Title: Fructosylglycine

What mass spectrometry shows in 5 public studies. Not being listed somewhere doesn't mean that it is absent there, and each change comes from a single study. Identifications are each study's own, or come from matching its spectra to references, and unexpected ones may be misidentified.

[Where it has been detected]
larva (Danio rerio): 1 study
fibroblasts (Homo sapiens): 1 study
skeletal muscle (Mus musculus): 1 study
soft tissue sarcoma (Mus musculus): 1 study
liver (Mus musculus): 1 study

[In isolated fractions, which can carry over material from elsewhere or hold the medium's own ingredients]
brain, tissue homogenate supernatant (Mus musculus with Staphylococcus aureus): 1 study
galea, tissue homogenate supernatant (Mus musculus with Staphylococcus aureus): 1 study
periprosthetic tissue, tissue homogenate supernatant (Mus musculus with Staphylococcus aureus): 1 study

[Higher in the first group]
day 14 vs day 3 post-infection, in periprosthetic tissue homogenate supernatant from C57BL/6J mice with S. aureus prosthetic joint infection: 5.8-fold (n=5)

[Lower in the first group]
day 14 vs day 3 post-infection, in brain homogenate supernatant from C57BL/6J mice with S. aureus craniotomy infection: 3.1-fold (n=5)
day 14 vs day 3 post-infection, in galea homogenate supernatant from C57BL/6J mice with S. aureus craniotomy infection: 2.4-fold (n=5)
CID661578 (10 µM, 24 h) vs DMSO, in whole 5 dpf zebrafish larvae (pools of 10): 8.7-fold (n=6)